**Actin related protein 3 (ACTR3) in Equus caballus [F6W354]**

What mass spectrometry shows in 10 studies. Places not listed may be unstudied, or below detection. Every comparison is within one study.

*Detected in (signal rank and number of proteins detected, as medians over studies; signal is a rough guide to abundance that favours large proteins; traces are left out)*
* myofibroblasts  #230 of 3200 (1 study)
* common digital extensor tendon  #300 of 3800 (1 study)
* deep digital flexor tendon  #310 of 3900 (1 study)
* superficial digital flexor tendon  #340 of 4600 (1 study)
* endometrium  #300 of 2000 (1 study)
* dental pulp  #240 of 880 (1 study)
* left atrium  #660 of 3100 (3 studies, 600 to 1200)
* synovial fluid  #330 of 670 (1 study)
* uterine fluid  #240 of 360 (1 study)
* right atrium  #800 of 3900 (2 studies, 540 to 1100)
* articular cartilage  #770 of 3000 (1 study)
* left ventricle  #860 of 3600 (2 studies, 650 to 1100)
* right ventricle  #1100 of 4600 (1 study)

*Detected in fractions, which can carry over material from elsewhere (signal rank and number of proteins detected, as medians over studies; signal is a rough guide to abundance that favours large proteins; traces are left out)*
* myofibroblasts, culture medium  #180 of 610 (1 study)